Title: CD99L2 CD99 antigen-like protein 2 in Bos taurus

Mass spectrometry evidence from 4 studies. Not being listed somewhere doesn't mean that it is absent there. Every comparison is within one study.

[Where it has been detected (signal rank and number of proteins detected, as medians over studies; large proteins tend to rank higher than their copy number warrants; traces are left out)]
cerebral cortex [no. 830 of 1200 (1 study)]
testis [no. 2600 of 4400 (1 study)]
arcuate nucleus [no. 2700 of 4300 (1 study)]

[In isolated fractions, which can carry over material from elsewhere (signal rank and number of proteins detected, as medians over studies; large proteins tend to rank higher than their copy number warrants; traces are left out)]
rod outer segments, membranes [no. 790 of 2900 (1 study)]